JEQ12_007989 (Fibulin-5), Ovis aries

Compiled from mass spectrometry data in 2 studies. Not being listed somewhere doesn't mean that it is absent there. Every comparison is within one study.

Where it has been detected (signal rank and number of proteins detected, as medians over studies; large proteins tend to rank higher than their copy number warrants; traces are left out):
liver [rank 2500 of 4800 (1 study)]

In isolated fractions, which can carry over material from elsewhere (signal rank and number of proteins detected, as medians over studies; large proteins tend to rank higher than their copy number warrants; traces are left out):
amniotic epithelial cells, culture medium [rank 460 of 2400 (1 study)]
amniotic epithelial cells, microvesicle-depleted culture medium [rank 590 of 2100 (1 study)]